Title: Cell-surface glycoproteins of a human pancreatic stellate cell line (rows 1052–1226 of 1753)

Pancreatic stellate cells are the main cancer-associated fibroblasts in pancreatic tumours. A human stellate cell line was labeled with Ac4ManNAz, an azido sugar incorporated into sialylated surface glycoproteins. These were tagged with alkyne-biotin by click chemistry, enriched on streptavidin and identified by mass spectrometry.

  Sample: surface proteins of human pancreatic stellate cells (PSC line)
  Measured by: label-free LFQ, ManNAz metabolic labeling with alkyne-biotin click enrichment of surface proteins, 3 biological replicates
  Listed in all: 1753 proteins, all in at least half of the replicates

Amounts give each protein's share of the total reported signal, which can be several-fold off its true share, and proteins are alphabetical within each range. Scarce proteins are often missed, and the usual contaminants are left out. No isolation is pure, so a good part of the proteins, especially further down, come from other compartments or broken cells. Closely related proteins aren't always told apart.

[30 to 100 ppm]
  ACE Angiotensin-converting enzyme [P12821] [known location: cell membrane and cytoplasm]
  ALDH18A1 Delta-1-pyrroline-5-carboxylate synthase [P54886] [known location: mitochondrion]
  ALDH1L1 Cytosolic 10-formyltetrahydrofolate dehydrogenase [O75891] [known location: cytoplasm and cytosol]
  ALG5 Dolichyl-phosphate beta-glucosyltransferase [Q9Y673] [known location: endoplasmic reticulum]
  ANO10 Anoctamin-10 [Q9NW15] [known location: cell membrane]
  AP2S1 AP-2 complex subunit sigma [P53680] [known location: cell membrane and membrane]
  AP3D1 AP-3 complex subunit delta-1 [O14617] [known location: cytoplasm and Golgi]
  ARCN1 Coatomer subunit delta [P48444] [known location: cytoplasm and Golgi]
  ATP11A Phospholipid-transporting ATPase IH [P98196] [known location: cell membrane and early endosome]
  ATP5F1C ATP synthase F(1) complex subunit gamma, mitochondrial [P36542] [known location: mitochondrion]
  ATP6V0A1 V-type proton ATPase 116 kDa subunit a 1 [Q93050] [known location: cytoplasmic vesicle and clathrin-coated vesicle membrane]
  BLMH Bleomycin hydrolase [Q13867] [known location: cytoplasm and cytoplasmic granule]
  BMP1/TLL2 Bone morphogenetic protein 1 [P13497] [known location: Golgi and secreted]
  BST1 ADP-ribosyl cyclase/cyclic ADP-ribose hydrolase 2 [Q10588] [known location: cell membrane]
  CABLES1 CDK5 and ABL1 enzyme substrate 1 [Q8TDN4] [known location: nucleus and cytoplasm]
  CALCRL Calcitonin gene-related peptide type 1 receptor [Q16602] [known location: cell membrane]
  CALU Calumenin [O43852] [known location: endoplasmic reticulum and Golgi]
  CAMSAP2 Calmodulin-regulated spectrin-associated protein 2 [Q08AD1] [known location: cytoplasm and cytoskeleton]
  CAPZA1 F-actin-capping protein subunit alpha-1 [P52907] [known location: cytoplasm and cytoskeleton]
  CC2D1A Coiled-coil and C2 domain-containing protein 1A [Q6P1N0] [known location: cytoplasm and nucleus]
  CD274 Programmed cell death 1 ligand 1 [Q9NZQ7] [known location: cell membrane and early endosome membrane]
  CDC42BPB Serine/threonine-protein kinase MRCK beta [Q9Y5S2] [known location: cytoplasm and cell membrane]
  CDK1 Cyclin-dependent kinase 1 [P06493] [known location: nucleus and cytoplasm]
  CHID1 Chitinase domain-containing protein 1 [Q9BWS9] [known location: secreted and lysosome]
  CHRM2 Muscarinic acetylcholine receptor M2 [P08172] [known location: cell membrane and postsynaptic cell membrane]
  CLIC4 Chloride intracellular channel protein 4 [Q9Y696] [known location: cytoplasm and cytoskeleton]
  CLPTM1L Lipid scramblase CLPTM1L [Q96KA5] [known location: endoplasmic reticulum]
  CLPX ATP-dependent clpX-like chaperone, mitochondrial [O76031] [known location: mitochondrion]
  COMT Catechol O-methyltransferase [P21964] [known location: cytoplasm and cell membrane]
  COQ8A Atypical kinase COQ8A, mitochondrial [Q8NI60] [known location: mitochondrion]
  CPNE3 Copine-3 [O75131] [known location: nucleus and cytoplasm]
  CTNNB1 Catenin beta-1 [P35222] [known location: cytoplasm and nucleus]
  CYB5R3 NADH-cytochrome b5 reductase 3 [P00387] [known location: endoplasmic reticulum and mitochondrion]
  CYBA Cytochrome b-245 light chain [P13498] [known location: cell membrane]
  DBN1 Drebrin [Q16643] [known location: cytoplasm and cell projection]
  DDOST Dolichyl-diphosphooligosaccharide--protein glycosyltransferase 48 kDa subunit [P39656] [known location: endoplasmic reticulum]
  DDX1 ATP-dependent RNA helicase DDX1 [Q92499] [known location: nucleus and cytoplasm]
  DDX19B ATP-dependent RNA helicase DDX19B [Q9UMR2] [known location: cytoplasm and nucleus]
  DECR1 2,4-dienoyl-CoA reductase [(3E)-enoyl-CoA-producing], mitochondrial [Q16698] [known location: mitochondrion]
  DNAJB1 DnaJ homolog subfamily B member 1 [P25685] [known location: cytoplasm and nucleus]
  DOCK7 Dedicator of cytokinesis protein 7 [Q96N67] [known location: cell projection and axon]
  DPY19L1 Protein C-mannosyl-transferase DPY19L1 [Q2PZI1] [known location: endoplasmic reticulum]
  DPYSL2/DPYSL3/CRMP1 Dihydropyrimidinase-related protein 2 [Q16555] [known location: cytoplasm and cytosol]
  EDNRA Endothelin-1 receptor [P25101] [known location: cell membrane]
  EHBP1 EH domain-binding protein 1 [Q8NDI1] [known location: cytoplasm and membrane]
  EI24 Etoposide-induced protein 2.4 homolog [O14681] [known location: nucleus and cytoplasm]
  EIF4G1 Eukaryotic translation initiation factor 4 gamma 1 [Q04637] [known location: cytoplasm and nucleus]
  EIF5B Eukaryotic translation initiation factor 5B [O60841] [known location: cytoplasm]
  ENAH Protein enabled homolog [Q8N8S7] [known location: cytoplasm and cytoskeleton]
  EPS8 Epidermal growth factor receptor kinase substrate 8 [Q12929] [known location: cytoplasm and cell cortex]
  ERGIC2 Endoplasmic reticulum-Golgi intermediate compartment protein 2 [Q96RQ1] [known location: endoplasmic reticulum and Golgi]
  ETFB Electron transfer flavoprotein subunit beta [P38117] [known location: mitochondrion]
  EVC EvC complex member EVC [P57679] [known location: cell membrane and cytoplasm]
  EXOC1 Exocyst complex component 1 [Q9NV70] [known location: midbody and midbody ring]
  EXOC6B Exocyst complex component 6B [Q9Y2D4]
  FAM162A Protein FAM162A [Q96A26] [known location: mitochondrion]
  FASTKD5 FAST kinase domain-containing protein 5, mitochondrial [Q7L8L6] [known location: mitochondrion]
  FBN1 Fibrillin-1 [P35555] [known location: secreted and extracellular space]
  FEN1 Flap endonuclease 1 [P39748] [known location: nucleus and nucleolus]
  GANAB Neutral alpha-glucosidase AB [Q14697] [known location: endoplasmic reticulum and Golgi]
  GCLM Glutamate--cysteine ligase regulatory subunit [P48507]
  GK3/GK Glycerol kinase 3 [Q14409] [known location: mitochondrion and cytoplasm]
  GNAS Guanine nucleotide-binding protein G(s) subunit alpha isoforms XLas [Q5JWF2] [known location: cell membrane and apical cell membrane]
  GPR150 Probable G-protein coupled receptor 150 [Q8NGU9] [known location: cell membrane]
  GSK3B Glycogen synthase kinase-3 beta [P49841] [known location: cytoplasm and nucleus]
  GSPT1/GSPT2 Eukaryotic peptide chain release factor GTP-binding subunit ERF3A [P15170]
  GSR Glutathione reductase, mitochondrial [P00390] [known location: mitochondrion and cytoplasm]
  HNRNPK Heterogeneous nuclear ribonucleoprotein K [P61978] [known location: cytoplasm and nucleus]
  IDH1 Isocitrate dehydrogenase [NADP] cytoplasmic [O75874] [known location: cytoplasm and cytosol]
  IDH3G Isocitrate dehydrogenase [NAD] subunit gamma, mitochondrial [P51553] [known location: mitochondrion]
  ITGA7 Integrin alpha-7 [Q13683] [known location: membrane]
  LARS1 Leucine--tRNA ligase, cytoplasmic [Q9P2J5] [known location: cytoplasm]
  LETM1 Mitochondrial proton/calcium exchanger protein [O95202] [known location: mitochondrion]
  LMAN2 Vesicular integral-membrane protein VIP36 [Q12907] [known location: endoplasmic reticulum and Golgi]
  LMF2 Lipase maturation factor 2 [Q9BU23] [known location: endoplasmic reticulum]
  LPGAT1 Acyl-CoA:lysophosphatidylglycerol acyltransferase 1 [Q92604] [known location: endoplasmic reticulum]
  LPP Lipoma-preferred partner [Q93052] [known location: nucleus and cytoplasm]
  LRRC15 Leucine-rich repeat-containing protein 15 [Q8TF66] [known location: cell membrane]
  LRRC17 Leucine-rich repeat-containing protein 17 [Q8N6Y2] [known location: secreted and extracellular space]
  LRRC47 Leucine-rich repeat-containing protein 47 [Q8N1G4]
  LYPLA2 Acyl-protein thioesterase 2 [O95372] [known location: cytoplasm]
  MARS1 Methionine--tRNA ligase, cytoplasmic [P56192] [known location: cytoplasm and cytosol]
  MDFIC MyoD family inhibitor domain-containing protein [Q9P1T7] [known location: nucleus and nucleolus]
  MEAK7 MTOR-associated protein MEAK7 [Q6P9B6] [known location: membrane and cytoplasm]
  MECR Enoyl-[acyl-carrier-protein] reductase, mitochondrial [Q9BV79] [known location: mitochondrion and cytoplasm]
  MRGPRF Mas-related G-protein coupled receptor member F [Q96AM1] [known location: cell membrane]
  MX1 Interferon-induced GTP-binding protein Mx1 [P20591] [known location: cytoplasm and endoplasmic reticulum]
  NAV1 Neuron navigator 1 [Q8NEY1] [known location: cytoplasm and cytoskeleton]
  NCOR2 Nuclear receptor corepressor 2 [Q9Y618] [known location: nucleus]
  NEK6 Serine/threonine-protein kinase Nek6 [Q9HC98] [known location: cytoplasm and nucleus]
  PAICS Bifunctional phosphoribosylaminoimidazole carboxylase/phosphoribosylaminoimidazole succinocarboxamide synthetase [P22234]
  PALS2 Protein PALS2 [Q9NZW5] [known location: membrane]
  PARL Presenilin-associated rhomboid-like protein, mitochondrial [Q9H300] [known location: mitochondrion and nucleus]
  PCYT1A Choline-phosphate cytidylyltransferase A [P49585] [known location: cytoplasm and cytosol]
  PGP Glycerol-3-phosphate phosphatase [A6NDG6]
  PISD Phosphatidylserine decarboxylase proenzyme, mitochondrial [Q9UG56] [known location: mitochondrion and cytoplasm]
  PLXNC1 Plexin-C1 [O60486] [known location: membrane]
  PPP1CA Serine/threonine-protein phosphatase PP1-alpha catalytic subunit [P62136] [known location: cytoplasm and nucleus]
  PPP2R1A Serine/threonine-protein phosphatase 2A 65 kDa regulatory subunit A alpha isoform [P30153] [known location: cytoplasm and nucleus]
  PREB Guanine nucleotide-exchange factor SEC12 [Q9HCU5] [known location: endoplasmic reticulum and nucleus]
  PRORP Mitochondrial ribonuclease P catalytic subunit [O15091] [known location: mitochondrion]
  PTPN14 Tyrosine-protein phosphatase non-receptor type 14 [Q15678] [known location: cytoplasm and cytoskeleton]
  PTPRB/PTPRO Receptor-type tyrosine-protein phosphatase beta [P23467] [known location: membrane]
  RAF1/BRAF RAF proto-oncogene serine/threonine-protein kinase [P04049] [known location: cytoplasm and cell membrane]
  RAI14 Ankycorbin [Q9P0K7] [known location: cytoplasm and cytoskeleton]
  RDH13 Retinol dehydrogenase 13 [Q8NBN7] [known location: mitochondrion]
  RPL26L1 Ribosomal protein uL24-like [Q9UNX3]
  RPS21 Small ribosomal subunit protein eS21 [P63220] [known location: cytoplasm and cytosol]
  RPS6 Small ribosomal subunit protein eS6 [P62753] [known location: cytoplasm and nucleus]
  SARS1 Serine--tRNA ligase, cytoplasmic [P49591] [known location: cytoplasm and nucleus]
  SCARF2 Scavenger receptor class F member 2 [Q96GP6] [known location: membrane]
  SLC22A4 Solute carrier family 22 member 4 [Q9H015] [known location: apical cell membrane and basal cell membrane]
  SLC25A19 Mitochondrial thiamine pyrophosphate carrier [Q9HC21] [known location: mitochondrion]
  SLC2A12 Solute carrier family 2, facilitated glucose transporter member 12 [Q8TD20] [known location: cell membrane and endomembrane system]
  SLC30A7 Zinc transporter 7 [Q8NEW0] [known location: Golgi and cytoplasmic vesicle]
  SLC4A8/SLC4A10 Electroneutral sodium bicarbonate exchanger 1 [Q2Y0W8] [known location: apical cell membrane and basolateral cell membrane]
  SLIRP SRA stem-loop-interacting RNA-binding protein, mitochondrial [Q9GZT3] [known location: mitochondrion and nucleus]
  SORT1 Sortilin [Q99523] [known location: Golgi and endosome membrane]
  SPPL2A Signal peptide peptidase-like 2A [Q8TCT8] [known location: late endosome membrane and lysosome]
  SPTBN1 Spectrin beta chain, non-erythrocytic 1 [Q01082] [known location: cytoplasm and cytoskeleton]
  SRD5A3 Polyprenal reductase [Q9H8P0] [known location: endoplasmic reticulum]
  SRP14 Signal recognition particle 14 kDa protein [P37108] [known location: cytoplasm]
  STK10 Serine/threonine-protein kinase 10 [O94804] [known location: cell membrane]
  STK38 Serine/threonine-protein kinase 38 [Q15208] [known location: nucleus and cytoplasm]
  STK39 STE20/SPS1-related proline-alanine-rich protein kinase [Q9UEW8] [known location: cytoplasm and nucleus]
  TAP1 Antigen peptide transporter 1 [Q03518] [known location: endoplasmic reticulum]
  TGOLN2 Trans-Golgi network integral membrane protein 2 [O43493] [known location: cell membrane and Golgi]
  TIMM23B/TIMM23 Mitochondrial import inner membrane translocase subunit Tim23B [Q5SRD1] [known location: mitochondrion]
  TM9SF3 Transmembrane 9 superfamily member 3 [Q9HD45] [known location: membrane]
  TMEM161A Transmembrane protein 161A [Q9NX61] [known location: membrane]
  TNKS1BP1 182 kDa tankyrase-1-binding protein [Q9C0C2] [known location: nucleus and cytoplasm]
  TOMM34 Mitochondrial import receptor subunit TOM34 [Q15785] [known location: cytoplasm and mitochondrion]
  TPRG1L Tumor protein p63-regulated gene 1-like protein [Q5T0D9] [known location: cytoplasmic vesicle and secretory vesicle]
  TWF2 Twinfilin-2 [Q6IBS0] [known location: cytoplasm and cytoskeleton]
  UBA1 Ubiquitin-like modifier-activating enzyme 1 [P22314] [known location: cytoplasm and mitochondrion]
  UCHL1 Ubiquitin carboxyl-terminal hydrolase isozyme L1 [P09936] [known location: cytoplasm and endoplasmic reticulum]
  VDAC2 Non-selective voltage-gated ion channel VDAC2 [P45880] [known location: mitochondrion and membrane]
  VPS4B Vacuolar protein sorting-associated protein 4B [O75351] [known location: late endosome membrane]
  VWA8 von Willebrand factor A domain-containing protein 8 [A3KMH1] [known location: mitochondrion and peroxisome]
  YWHAE 14-3-3 protein epsilon [P62258] [known location: nucleus and cytoplasm]
  ZC3HAV1 Zinc finger CCCH-type antiviral protein 1 [Q7Z2W4] [known location: cytoplasm and nucleus]

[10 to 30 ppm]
  ACTBL2 Beta-actin-like protein 2 [Q562R1] [known location: cytoplasm and cytoskeleton]
  CAMK2D Calcium/calmodulin-dependent protein kinase type II subunit delta [Q13557] [known location: cell membrane and sarcolemma]
  CARD6 Caspase recruitment domain-containing protein 6 [Q9BX69]
  CCM2 Cerebral cavernous malformations 2 protein [Q9BSQ5] [known location: cytoplasm]
  CEP41 Centrosomal protein of 41 kDa [Q9BYV8] [known location: cytoplasm and cytoskeleton]
  CRYZ Quinone oxidoreductase [Q08257] [known location: cytoplasm]
  CTTNBP2NL CTTNBP2 N-terminal-like protein [Q9P2B4] [known location: cell projection and lamellipodium]
  DDX6 Probable ATP-dependent RNA helicase DDX6 [P26196] [known location: cytoplasm and p-body]
  DECR2 Peroxisomal 2,4-dienoyl-CoA reductase [(3E)-enoyl-CoA-producing] [Q9NUI1] [known location: peroxisome]
  FGFRL1 Fibroblast growth factor receptor-like 1 [Q8N441] [known location: membrane]
  GOLT1B Vesicle transport protein GOT1B [Q9Y3E0] [known location: Golgi]
  GPAT4 Glycerol-3-phosphate acyltransferase 4 [Q86UL3] [known location: endoplasmic reticulum]
  HSP90B1 Endoplasmin [P14625] [known location: endoplasmic reticulum and sarcoplasmic reticulum lumen]
  KLC4 Kinesin light chain 4 [Q9NSK0] [known location: cytoplasm and cytoskeleton]
  LMBRD2 G-protein coupled receptor-associated protein LMBRD2 [Q68DH5] [known location: cell membrane]
  LUZP1 Leucine zipper protein 1 [Q86V48] [known location: cytoplasm and cytoskeleton]
  MAP2 Microtubule-associated protein 2 [P11137] [known location: cytoplasm and cytoskeleton]
  NR3C1 Glucocorticoid receptor [P04150] [known location: cytoplasm and nucleus]
  PBXIP1 Pre-B-cell leukemia transcription factor-interacting protein 1 [Q96AQ6] [known location: cytoplasm and cytoskeleton]
  PKD2 Polycystin-2 [Q13563] [known location: cell projection and cilium membrane]
  RAB1B/RAB1C/RAB1A Ras-related protein Rab-1B [Q9H0U4] [known location: cytoplasm and membrane]
  RFT1 Man(5)GlcNAc(2)-PP-dolichol translocation protein RFT1 [Q96AA3] [known location: endoplasmic reticulum]
  RGMB Repulsive guidance molecule B [Q6NW40] [known location: cell membrane and membrane raft]
  RPSA Small ribosomal subunit protein uS2 [P08865] [known location: cell membrane and cytoplasm]
  S100A11 Protein S100-A11 [P31949] [known location: cytoplasm and nucleus]
  SEC24D Protein transport protein Sec24D [O94855] [known location: cytoplasmic vesicle and copii-coated vesicle membrane]
  SELENOS Selenoprotein S [Q9BQE4] [known location: endoplasmic reticulum and cytoplasm]
  SLC19A1 Reduced folate transporter [P41440] [known location: cell membrane and apical cell membrane]
  SNX4 Sorting nexin-4 [O95219] [known location: early endosome membrane]
  SPTAN1 Spectrin alpha chain, non-erythrocytic 1 [Q13813] [known location: cytoplasm and cytoskeleton]
  SRP68 Signal recognition particle subunit SRP68 [Q9UHB9] [known location: cytoplasm and nucleus]
  SUCLG2 Succinate--CoA ligase [GDP-forming] subunit beta, mitochondrial [Q96I99] [known location: mitochondrion]
  XPOT Exportin-T [O43592] [known location: nucleus and cytoplasm]
  XRCC6 X-ray repair cross-complementing protein 6 [P12956] [known location: nucleus and chromosome]